Arabidopsis thaliana NHL10 (NDR1/HIN1-like protein 10) [Q9SJ52]

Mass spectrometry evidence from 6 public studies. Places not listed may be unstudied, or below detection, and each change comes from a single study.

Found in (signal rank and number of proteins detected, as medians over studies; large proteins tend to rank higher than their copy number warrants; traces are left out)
root | #2300 of 6600 (3 studies, 1900 to 3200)
whole plant | #3100 of 10000 (1 study)

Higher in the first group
ciaf1-1 mutant vs wild type Col-0 — leaves of mature rosette of Arabidopsis thaliana — 1.5× (n=2)
snap33-1 mutant vs wild type — 12-day-old Arabidopsis thaliana seedlings — 55× (n=3)